== Human herpesvirus 1 US11 – Accessory factor US11 [P04487] ==

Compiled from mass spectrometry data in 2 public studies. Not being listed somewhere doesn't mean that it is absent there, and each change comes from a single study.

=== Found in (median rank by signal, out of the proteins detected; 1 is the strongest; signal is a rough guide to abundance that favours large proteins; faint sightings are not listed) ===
- monocyte-derived mature dendritic cells (Homo sapiens with Human alphaherpesvirus 1)  rank 1800 of 3900 (1 study)
- mature monocyte-derived dendritic cells (Homo sapiens with human herpesvirus 1)  rank 2200 of 3800 (1 study)
- mature monocyte-derived dendritic cells (Homo sapiens with human herpesvirus 2)  rank 2300 of 3800 (1 study)
- iPSC-derived neurons (Homo sapiens with Human alphaherpesvirus 1)  rank 4000 of 8400 (1 study)

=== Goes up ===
- HSV-1 (MOI 0.1, 5 days) vs mock infection, in human iPSC-derived (KOLF2.1J) neurons differentiated for 21 days: 20x (n=3)
- HSV-1 (MOI 1, 5 days) vs mock infection, in human iPSC-derived (KOLF2.1J) neurons differentiated for 21 days: 21x (n=3)
- HSV-1 (MOI 5, 5 days) vs mock infection, in human iPSC-derived (KOLF2.1J) neurons differentiated for 21 days: 33x (n=3)
- HSV-1 infection (8 h) vs mock infection, in monocyte-derived mature dendritic cells generated in culture from human blood: quantified only in HSV-1 8 h (n=3)
- HSV-2 infection (16 h) vs mock infection, in monocyte-derived mature dendritic cells generated in culture from human blood: quantified only in HSV-2 16 h (n=3)